**Hist1h2bo (Histone H2B) in Rattus norvegicus [A0A0G2JXI9]**

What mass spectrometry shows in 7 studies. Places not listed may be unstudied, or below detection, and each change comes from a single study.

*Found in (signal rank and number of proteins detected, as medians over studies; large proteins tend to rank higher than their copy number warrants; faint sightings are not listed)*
  ovary	rank 3 of 2400 (1 study)
  Sertoli cells	rank 120 of 4400 (1 study)
  liver microtissues	rank 57 of 880 (1 study)
  spermatids	rank 340 of 4200 (1 study)
  spermatocytes	rank 440 of 4300 (1 study)
  heart left ventricle	rank 1400 of 3300 (1 study)
  neurointermediate lobe of pituitary	rank 3900 of 6800 (1 study)

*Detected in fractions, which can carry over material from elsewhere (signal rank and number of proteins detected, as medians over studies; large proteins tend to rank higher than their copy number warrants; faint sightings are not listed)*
  L6 myoblasts, membranes	rank 20 of 6200 (1 study)
  spleen, extracellular matrix extract	rank 7 of 480 (1 study)

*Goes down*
  1 day of differentiation vs undifferentiated myoblasts [membrane-enriched fraction of rat L6 myoblast cell line differentiated into myotubes]: 1.4-fold (n=3)
  3 days of differentiation vs undifferentiated myoblasts [membrane-enriched fraction of rat L6 myoblast cell line differentiated into myotubes]: 1.9-fold (n=3)
  7-day myotubes vs undifferentiated myoblasts [membrane-enriched fraction of rat L6 myoblast cell line differentiated into myotubes]: 1.6-fold (n=3)